PLG – Plasminogen, Oryctolagus cuniculus

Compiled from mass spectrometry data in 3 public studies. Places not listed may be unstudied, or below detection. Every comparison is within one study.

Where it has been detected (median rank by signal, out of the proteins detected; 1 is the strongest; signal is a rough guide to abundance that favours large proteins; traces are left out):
heart left ventricle: #400 of 4300 (1 study)
liver: #360 of 1100 (1 study)
liver (Oryctolagus cuniculus with Rabbit haemorrhagic disease virus): #550 of 1200 (1 study)

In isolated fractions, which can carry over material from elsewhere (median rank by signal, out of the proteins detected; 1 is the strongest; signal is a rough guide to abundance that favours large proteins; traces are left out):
blood serum, depleted of abundant proteins (Oryctolagus cuniculus with Schistosoma japonicum): #20 of 280 (1 study)
blood serum, depleted of abundant proteins: #21 of 310 (1 study)